PA14_06120 – Putative glutathione S-transferase in Pseudomonas aeruginosa

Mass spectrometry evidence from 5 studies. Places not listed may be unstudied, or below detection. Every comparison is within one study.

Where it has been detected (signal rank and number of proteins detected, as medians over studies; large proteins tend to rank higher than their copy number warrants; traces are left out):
* pellicle biofilm | no. 790 of 1800 (1 study)
* cultured cells | no. 1600 of 2800 (3 studies, 970 to 2000)

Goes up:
* Pseudomonas aeruginosa PA14 liquid cultures | 10 h vs 1 h of growth | 1.5-fold (n=4)

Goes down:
* Pseudomonas aeruginosa UCBPP-PA14 cells in MOPS minimal medium | nutrient-replete growth vs 48 h nitrogen starvation | 2.4-fold (n=4)